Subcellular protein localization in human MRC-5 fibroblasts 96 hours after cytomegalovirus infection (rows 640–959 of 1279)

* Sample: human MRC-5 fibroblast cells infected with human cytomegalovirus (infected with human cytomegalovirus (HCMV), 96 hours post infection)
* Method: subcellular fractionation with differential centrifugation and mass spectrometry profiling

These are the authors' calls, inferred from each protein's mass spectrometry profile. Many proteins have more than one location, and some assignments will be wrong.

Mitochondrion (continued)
{"Symbol": "ACOT9", "Note": ""}
{"Symbol": "ACSF2", "Note": ""}
{"Symbol": "ACSF3", "Note": ""}
{"Symbol": "AFG3L2", "Note": ""}
{"Symbol": "AGK", "Note": ""}
{"Symbol": "AIFM1", "Note": ""}
{"Symbol": "AK2", "Note": ""}
{"Symbol": "ALDH18A1", "Note": ""}
{"Symbol": "ALDH1B1", "Note": ""}
{"Symbol": "ALDH1L1", "Note": "annotated in UniProt as cytoplasm and cytosol"}
{"Symbol": "ALDH4A1", "Note": ""}
{"Symbol": "ALDH6A1", "Note": ""}
{"Symbol": "ALDH9A1", "Note": "annotated in UniProt as cytoplasm and cytosol"}
{"Symbol": "APOOL", "Note": ""}
{"Symbol": "ARMCX3", "Note": ""}
{"Symbol": "ATAD3A", "Note": ""}
{"Symbol": "ATP5F1B", "Note": ""}
{"Symbol": "ATP5F1C", "Note": ""}
{"Symbol": "ATP5F1D", "Note": ""}
{"Symbol": "ATP5F1E", "Note": ""}
{"Symbol": "ATP5IF1", "Note": ""}
{"Symbol": "ATP5ME", "Note": ""}
{"Symbol": "ATP5MG", "Note": ""}
{"Symbol": "ATP5PB", "Note": ""}
{"Symbol": "ATP5PF", "Note": ""}
{"Symbol": "ATP5PO", "Note": ""}
{"Symbol": "AURKAIP1", "Note": ""}
{"Symbol": "BAX", "Note": ""}
{"Symbol": "BCKDHA", "Note": ""}
{"Symbol": "BCKDHB", "Note": ""}
{"Symbol": "BCKDK", "Note": ""}
{"Symbol": "BPHL", "Note": ""}
{"Symbol": "BRWD1", "Note": "annotated in UniProt as cytoplasm and nucleus"}
{"Symbol": "C1QBP", "Note": ""}
{"Symbol": "C8orf82", "Note": ""}
{"Symbol": "CARD19", "Note": ""}
{"Symbol": "CARS2", "Note": ""}
{"Symbol": "CCDC127", "Note": ""}
{"Symbol": "CCDC51", "Note": ""}
{"Symbol": "CHCHD3", "Note": ""}
{"Symbol": "CHCHD4", "Note": ""}
{"Symbol": "CHCHD7", "Note": ""}
{"Symbol": "CISD1", "Note": ""}
{"Symbol": "CKAP5", "Note": "annotated in UniProt as cytoplasm and cytoskeleton"}
{"Symbol": "CLPB", "Note": ""}
{"Symbol": "CLPP", "Note": ""}
{"Symbol": "CLPX", "Note": ""}
{"Symbol": "COA3", "Note": ""}
{"Symbol": "COA5", "Note": ""}
{"Symbol": "COA7", "Note": ""}
{"Symbol": "COQ8B", "Note": ""}
{"Symbol": "COQ9", "Note": ""}
{"Symbol": "CORO7", "Note": "annotated in UniProt as Golgi and cytoplasmic vesicle"}
{"Symbol": "COX15", "Note": ""}
{"Symbol": "COX20", "Note": ""}
{"Symbol": "COX4I1", "Note": ""}
{"Symbol": "COX5A", "Note": ""}
{"Symbol": "COX5B", "Note": ""}
{"Symbol": "COX6B1", "Note": ""}
{"Symbol": "COX6C", "Note": ""}
{"Symbol": "COX7A1", "Note": ""}
{"Symbol": "COX7A2", "Note": ""}
{"Symbol": "CPT2", "Note": ""}
{"Symbol": "CRAT", "Note": ""}
{"Symbol": "CRYZ", "Note": "annotated in UniProt as cytoplasm"}
{"Symbol": "CS", "Note": ""}
{"Symbol": "DAP3", "Note": ""}
{"Symbol": "DARS2", "Note": ""}
{"Symbol": "DBT", "Note": ""}
{"Symbol": "DHODH", "Note": ""}
{"Symbol": "DHTKD1", "Note": ""}
{"Symbol": "DHX30", "Note": ""}
{"Symbol": "DIABLO", "Note": ""}
{"Symbol": "DLAT", "Note": ""}
{"Symbol": "DLD", "Note": ""}
{"Symbol": "DNAJA3", "Note": ""}
{"Symbol": "DNAJC11", "Note": ""}
{"Symbol": "DNAJC19", "Note": ""}
{"Symbol": "DNAJC30", "Note": ""}
{"Symbol": "DTYMK", "Note": ""}
{"Symbol": "EARS2", "Note": ""}
{"Symbol": "ECH1", "Note": ""}
{"Symbol": "ECHS1", "Note": ""}
{"Symbol": "ECI1", "Note": ""}
{"Symbol": "ECSIT", "Note": ""}
{"Symbol": "ELAC2", "Note": ""}
{"Symbol": "ENDOG", "Note": ""}
{"Symbol": "ETFA", "Note": ""}
{"Symbol": "ETFB", "Note": ""}
{"Symbol": "ETFDH", "Note": ""}
{"Symbol": "FAHD1", "Note": ""}
{"Symbol": "FAM136A", "Note": ""}
{"Symbol": "FAM210B", "Note": ""}
{"Symbol": "FASTKD5", "Note": ""}
{"Symbol": "FDX1", "Note": ""}
{"Symbol": "FDX2", "Note": ""}
{"Symbol": "FECH", "Note": ""}
{"Symbol": "FH", "Note": ""}
{"Symbol": "FOXRED1", "Note": ""}
{"Symbol": "FUNDC2", "Note": ""}
{"Symbol": "FXN", "Note": ""}
{"Symbol": "GADD45GIP1", "Note": ""}
{"Symbol": "GARS1", "Note": ""}
{"Symbol": "GATB", "Note": ""}
{"Symbol": "GATD3", "Note": ""}
{"Symbol": "GCDH", "Note": ""}
{"Symbol": "GCSH", "Note": ""}
{"Symbol": "GDAP1", "Note": ""}
{"Symbol": "GFM1", "Note": ""}
{"Symbol": "GK", "Note": ""}
{"Symbol": "GLRX5", "Note": ""}
{"Symbol": "GOT2", "Note": ""}
{"Symbol": "GPD2", "Note": ""}
{"Symbol": "GRHPR", "Note": ""}
{"Symbol": "GRPEL1", "Note": ""}
{"Symbol": "GRSF1", "Note": ""}
{"Symbol": "GSR", "Note": ""}
{"Symbol": "GTPBP10", "Note": "annotated in UniProt as nucleus and nucleolus"}
{"Symbol": "GUF1", "Note": ""}
{"Symbol": "HADH", "Note": ""}
{"Symbol": "HADHA", "Note": ""}
{"Symbol": "HADHB", "Note": ""}
{"Symbol": "HAGH", "Note": ""}
{"Symbol": "HAX1", "Note": ""}
{"Symbol": "HDHD5", "Note": ""}
{"Symbol": "HIBCH", "Note": ""}
{"Symbol": "HINT2", "Note": ""}
{"Symbol": "HSCB", "Note": ""}
{"Symbol": "HSD17B10", "Note": ""}
{"Symbol": "HSDL1", "Note": ""}
{"Symbol": "HSPA9", "Note": ""}
{"Symbol": "HSPD1", "Note": ""}
{"Symbol": "HSPE1", "Note": ""}
{"Symbol": "HTRA2", "Note": ""}
{"Symbol": "IARS2", "Note": ""}
{"Symbol": "IDH2", "Note": ""}
{"Symbol": "IDH3A", "Note": ""}
{"Symbol": "IDH3B", "Note": ""}
{"Symbol": "IDH3G", "Note": ""}
{"Symbol": "IMMT", "Note": ""}
{"Symbol": "IPO5", "Note": "annotated in UniProt as cytoplasm and nucleus"}
{"Symbol": "ISCA2", "Note": ""}
{"Symbol": "ISCU", "Note": ""}
{"Symbol": "ISOC2", "Note": "annotated in UniProt as cytoplasm and nucleus"}
{"Symbol": "KGD4", "Note": ""}
{"Symbol": "L2HGDH", "Note": ""}
{"Symbol": "LACTB", "Note": ""}
{"Symbol": "LAP3", "Note": "annotated in UniProt as cytoplasm"}
{"Symbol": "LARS2", "Note": ""}
{"Symbol": "LETM1", "Note": ""}
{"Symbol": "LETMD1", "Note": ""}
{"Symbol": "LONP1", "Note": ""}
{"Symbol": "LRPPRC", "Note": ""}
{"Symbol": "LYRM1", "Note": "annotated in UniProt as nucleus"}
{"Symbol": "LYRM2", "Note": ""}
{"Symbol": "MAIP1", "Note": ""}
{"Symbol": "MAOB", "Note": ""}
{"Symbol": "MCCC1", "Note": ""}
{"Symbol": "MCCC2", "Note": ""}
{"Symbol": "MCEE", "Note": ""}
{"Symbol": "MDH2", "Note": ""}
{"Symbol": "ME2", "Note": ""}
{"Symbol": "MFN1", "Note": ""}
{"Symbol": "MFN2", "Note": ""}
{"Symbol": "MGARP", "Note": ""}
{"Symbol": "MGST3", "Note": ""}
{"Symbol": "MICOS13", "Note": ""}
{"Symbol": "MICU1", "Note": ""}
{"Symbol": "MIPEP", "Note": ""}
{"Symbol": "MIX23", "Note": ""}
{"Symbol": "MLYCD", "Note": ""}
{"Symbol": "MMUT", "Note": ""}
{"Symbol": "MPST", "Note": ""}
{"Symbol": "MRM3", "Note": ""}
{"Symbol": "MRPL1", "Note": ""}
{"Symbol": "MRPL10", "Note": ""}
{"Symbol": "MRPL11", "Note": ""}
{"Symbol": "MRPL12", "Note": ""}
{"Symbol": "MRPL14", "Note": ""}
{"Symbol": "MRPL15", "Note": ""}
{"Symbol": "MRPL16", "Note": ""}
{"Symbol": "MRPL17", "Note": ""}
{"Symbol": "MRPL19", "Note": ""}
{"Symbol": "MRPL2", "Note": ""}
{"Symbol": "MRPL20", "Note": ""}
{"Symbol": "MRPL22", "Note": ""}
{"Symbol": "MRPL24", "Note": ""}
{"Symbol": "MRPL28", "Note": ""}
{"Symbol": "MRPL3", "Note": ""}
{"Symbol": "MRPL30", "Note": ""}
{"Symbol": "MRPL32", "Note": ""}
{"Symbol": "MRPL37", "Note": ""}
{"Symbol": "MRPL38", "Note": ""}
{"Symbol": "MRPL39", "Note": ""}
{"Symbol": "MRPL4", "Note": ""}
{"Symbol": "MRPL40", "Note": ""}
{"Symbol": "MRPL41", "Note": ""}
{"Symbol": "MRPL42", "Note": ""}
{"Symbol": "MRPL43", "Note": ""}
{"Symbol": "MRPL44", "Note": ""}
{"Symbol": "MRPL45", "Note": ""}
{"Symbol": "MRPL46", "Note": ""}
{"Symbol": "MRPL47", "Note": ""}
{"Symbol": "MRPL48", "Note": ""}
{"Symbol": "MRPL50", "Note": ""}
{"Symbol": "MRPL51", "Note": ""}
{"Symbol": "MRPL53", "Note": ""}
{"Symbol": "MRPL55", "Note": ""}
{"Symbol": "MRPL57", "Note": ""}
{"Symbol": "MRPL58", "Note": ""}
{"Symbol": "MRPL9", "Note": ""}
{"Symbol": "MRPS11", "Note": ""}
{"Symbol": "MRPS12", "Note": ""}
{"Symbol": "MRPS14", "Note": ""}
{"Symbol": "MRPS15", "Note": ""}
{"Symbol": "MRPS16", "Note": ""}
{"Symbol": "MRPS17", "Note": ""}
{"Symbol": "MRPS18A", "Note": ""}
{"Symbol": "MRPS18B", "Note": ""}
{"Symbol": "MRPS2", "Note": ""}
{"Symbol": "MRPS21", "Note": ""}
{"Symbol": "MRPS22", "Note": ""}
{"Symbol": "MRPS23", "Note": ""}
{"Symbol": "MRPS24", "Note": ""}
{"Symbol": "MRPS25", "Note": ""}
{"Symbol": "MRPS26", "Note": ""}
{"Symbol": "MRPS27", "Note": ""}
{"Symbol": "MRPS28", "Note": ""}
{"Symbol": "MRPS30", "Note": ""}
{"Symbol": "MRPS31", "Note": ""}
{"Symbol": "MRPS33", "Note": ""}
{"Symbol": "MRPS34", "Note": ""}
{"Symbol": "MRPS35", "Note": ""}
{"Symbol": "MRPS5", "Note": ""}
{"Symbol": "MRPS6", "Note": ""}
{"Symbol": "MRPS7", "Note": ""}
{"Symbol": "MRPS9", "Note": ""}
{"Symbol": "MRRF", "Note": ""}
{"Symbol": "MSRA", "Note": ""}
{"Symbol": "MSRB2", "Note": ""}
{"Symbol": "MTG1", "Note": ""}
{"Symbol": "MTHFD1L", "Note": ""}
{"Symbol": "MTHFD2", "Note": ""}
{"Symbol": "MTIF2", "Note": ""}
{"Symbol": "MTIF3", "Note": ""}
{"Symbol": "MTPAP", "Note": ""}
{"Symbol": "MTX1", "Note": ""}
{"Symbol": "NADK2", "Note": ""}
{"Symbol": "NARS2", "Note": ""}
{"Symbol": "NAXD", "Note": ""}
{"Symbol": "NDUFA10", "Note": ""}
{"Symbol": "NDUFA11", "Note": ""}
{"Symbol": "NDUFA12", "Note": ""}
{"Symbol": "NDUFA13", "Note": ""}
{"Symbol": "NDUFA2", "Note": ""}
{"Symbol": "NDUFA3", "Note": ""}
{"Symbol": "NDUFA4", "Note": ""}
{"Symbol": "NDUFA5", "Note": ""}
{"Symbol": "NDUFA6", "Note": ""}
{"Symbol": "NDUFA7", "Note": ""}
{"Symbol": "NDUFA9", "Note": ""}
{"Symbol": "NDUFAF1", "Note": ""}
{"Symbol": "NDUFAF2", "Note": ""}
{"Symbol": "NDUFAF4", "Note": ""}
{"Symbol": "NDUFAF7", "Note": ""}
{"Symbol": "NDUFAF8", "Note": ""}
{"Symbol": "NDUFB1", "Note": ""}
{"Symbol": "NDUFB10", "Note": ""}
{"Symbol": "NDUFB11", "Note": ""}
{"Symbol": "NDUFB3", "Note": ""}
{"Symbol": "NDUFB5", "Note": ""}
{"Symbol": "NDUFB6", "Note": ""}
{"Symbol": "NDUFB8", "Note": ""}
{"Symbol": "NDUFC2-KCTD14", "Note": ""}
{"Symbol": "NDUFS1", "Note": ""}
{"Symbol": "NDUFS2", "Note": ""}
{"Symbol": "NDUFS3", "Note": ""}
{"Symbol": "NDUFS4", "Note": ""}
{"Symbol": "NDUFS5", "Note": ""}
{"Symbol": "NDUFS6", "Note": ""}
{"Symbol": "NDUFS8", "Note": ""}
{"Symbol": "NDUFV1", "Note": ""}
{"Symbol": "NDUFV3", "Note": ""}
{"Symbol": "NFU1", "Note": ""}
{"Symbol": "NIT2", "Note": "annotated in UniProt as cytoplasm"}
{"Symbol": "NLN", "Note": ""}
{"Symbol": "NME4", "Note": ""}
{"Symbol": "NMES1", "Note": "annotated in UniProt as nucleus"}
{"Symbol": "NT5DC3", "Note": ""}
{"Symbol": "NUDT19", "Note": "annotated in UniProt as peroxisome"}
{"Symbol": "OAT", "Note": ""}
{"Symbol": "OCIAD1", "Note": "annotated in UniProt as endosome"}
{"Symbol": "OCIAD2", "Note": ""}
{"Symbol": "OGDH", "Note": ""}
{"Symbol": "OPA1", "Note": ""}
{"Symbol": "OXA1L", "Note": ""}
{"Symbol": "OXCT1", "Note": ""}
{"Symbol": "PARK7", "Note": ""}
{"Symbol": "PC", "Note": ""}
{"Symbol": "PCBD1", "Note": "annotated in UniProt as cytoplasm and nucleus"}
{"Symbol": "PCK2", "Note": ""}
{"Symbol": "PDE12", "Note": ""}
{"Symbol": "PDHA1", "Note": ""}
{"Symbol": "PDHB", "Note": ""}
{"Symbol": "PDHX", "Note": ""}
{"Symbol": "PDP1", "Note": ""}
{"Symbol": "PDPR", "Note": ""}
{"Symbol": "PDSS2", "Note": ""}
{"Symbol": "PGAM5", "Note": ""}
{"Symbol": "PHB1", "Note": ""}
{"Symbol": "PHB2", "Note": ""}
{"Symbol": "PITRM1", "Note": ""}
{"Symbol": "PLGRKT", "Note": "annotated in UniProt as cell membrane"}
{"Symbol": "PMPCA", "Note": ""}
{"Symbol": "PMPCB", "Note": ""}
{"Symbol": "PNPT1", "Note": ""}
{"Symbol": "POLDIP2", "Note": ""}
{"Symbol": "PPA2", "Note": ""}
{"Symbol": "PPIF", "Note": ""}
{"Symbol": "PPOX", "Note": ""}